## Cep152, Centrosomal protein of 152 kDa in Mus musculus

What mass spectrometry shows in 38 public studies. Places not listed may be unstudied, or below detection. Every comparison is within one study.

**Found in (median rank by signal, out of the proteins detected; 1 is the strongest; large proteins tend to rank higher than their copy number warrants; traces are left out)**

• mast cells | #1000 of 6600 (1 study)
• fetal liver HSPCs | #1900 of 3300 (1 study)
• cortical GFP-negative cells | #2600 of 4700 (1 study)
• Th17 cells | #3100 of 6000 (1 study)
• Th2 cells | #3300 of 7200 (2 studies, 2900 to 3800)
• lymph node T cells | #3300 of 7000 (1 study)
• naive CD4+ T cells | #2700 of 4500 (1 study)
• cytotoxic T cells | #3300 of 6700 (2 studies, 2200 to 4400)
• immortalized bone marrow-derived macrophages | #2900 of 4900 (1 study)
• γδT17 cells | #3300 of 6100 (1 study)
• activated splenocytes | #3000 of 5000 (1 study)
• tenocytes | #3800 of 6200 (1 study)
• B cells | #4100 of 7200 (2 studies, 3500 to 4600)
• bone marrow-derived macrophages | #4400 of 7800 (1 study)
• CD8+ T cells | #4200 of 6800 (3 studies, 3000 to 5000)
• lung adenocarcinoma cells | #3800 of 5500 (1 study)
• spermatocytes | #4300 of 7000 (1 study)
• spleen | #4100 of 6100 (1 study)
• bone marrow inflammatory monocytes | #4400 of 6700 (1 study)
• blood progenitor cells | #4900 of 8300 (1 study)
• lung | #5400 of 9700 (1 study)
• microglia | #4900 of 7400 (1 study)
• round spermatids | #4800 of 7000 (1 study)
• B16-F10 cells | #5000 of 7400 (1 study)
• spinal cord macrophages | #5300 of 8400 (1 study)
• hepatoma cells | #5600 of 8600 (1 study)

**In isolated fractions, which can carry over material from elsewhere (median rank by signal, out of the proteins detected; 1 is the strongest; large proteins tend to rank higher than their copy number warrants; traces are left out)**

• embryonic stem cells, chromatin | #1800 of 7900 (1 study)
• bone marrow, membranes | #1900 of 8500 (1 study)
• pluripotent stem cells, chromatin | #1600 of 5600 (1 study)

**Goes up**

• primary B cells from mouse lymph nodes | activated vs naive | 2.4× (n=3)

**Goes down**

• primary B cells from mouse lymph nodes | MYCi361 vs untreated, both activated | 4.9× (n=3)
• mouse embryonic fibroblasts and early iPSC colonies during reprogramming with Yamanaka factors | CYLD-deficient vs wild-type, day 3 of reprogramming | 2× (n=3)
• RNA-crosslinked protein interface fraction (OOPS) of mouse iKras pancreatic ductal adenocarcinoma cells | Kras G12D induction (doxycycline 24 h) vs uninduced | 3.2× (n=6)

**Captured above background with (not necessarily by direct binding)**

• biotinylated proteins captured from hippocampal CA1 pyramidal neurons of mice | Homer1 intrabody-TurboID vs control TurboID | quantified only in Homer1-TurboID (n=4)
• streptavidin pull-downs of biotinylated proteins from mouse im-PSC-C2 pancreatic fibroblasts | BirA*-GIT1 proximity labelling vs BirA* alone | quantified only in GIT1 bait (n=3)

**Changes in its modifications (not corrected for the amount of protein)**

• S121 phosphorylation (A2AUM9): mouse Ba/F3 pro-B cells expressing JAK2 | JAK2 V617F vs wild-type JAK2, both untreated | 1.5× higher (n=4)
• S1561 phosphorylation (A2AUM9): mouse Ba/F3 pro-B cells expressing JAK2 V617F | Ybx1 shRNA knockdown vs non-targeting shRNA | quantified only in shNT control (n=4)
• S1587 phosphorylation (A2AUM9): mouse Ba/F3 pro-B cells expressing JAK2 | JAK2 V617F vs wild-type JAK2, both untreated | 1.9× higher (n=4)
• S1587 phosphorylation (A2AUM9): mouse Ba/F3 pro-B cells expressing JAK2 | ruxolitinib and EPO vs EPO alone, wild-type JAK2 | 1.6× higher (n=4)
• S1592 phosphorylation (A2AUM9): mouse Ba/F3 pro-B cells expressing JAK2 V617F | MEK inhibitor vs DMSO | 4.2× higher (n=4)
• S1595 phosphorylation (A2AUM9): mouse Ba/F3 cells expressing FLT3-ITD with the insertion in the tyrosine kinase domain | quizartinib (24 h) vs untreated | 2.7× lower (n=4)